Aedes aegypti 5564146 (26S proteasome regulatory complex subunit RPN5/PSMD12)

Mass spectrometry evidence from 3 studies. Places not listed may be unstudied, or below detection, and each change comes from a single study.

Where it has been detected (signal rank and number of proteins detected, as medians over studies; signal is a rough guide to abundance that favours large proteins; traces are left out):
embryo (Aedes aegypti with Wolbachia pipientis)	#280 of 1000 (1 study)
testis (Aedes aegypti with Wolbachia pipientis)	#420 of 2400 (1 study)
Aag-2 cells (Aedes aegypti with Chikungunya virus)	#390 of 1300 (1 study)
Aag-2 cells	#450 of 1400 (1 study)

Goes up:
whole fourth-instar larvae of Aedes aegypti Rockefeller strain; 10 mM hemin for 24 h vs untreated: quantified only in Larvae hemin (n=3)